## UPF0212 family protein (HVO_1560), Haloferax volcanii

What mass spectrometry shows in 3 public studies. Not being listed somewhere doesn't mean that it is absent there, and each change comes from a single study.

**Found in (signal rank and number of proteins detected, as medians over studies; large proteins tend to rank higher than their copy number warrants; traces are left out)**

cultured cells — rank 300 of 2100 (2 studies, 240 to 360)

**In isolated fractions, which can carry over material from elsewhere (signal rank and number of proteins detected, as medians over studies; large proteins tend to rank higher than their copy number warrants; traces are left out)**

cultured cells, membranes — rank 150 of 2200 (1 study)
cultured cells, soluble fraction — rank 430 of 2200 (1 study)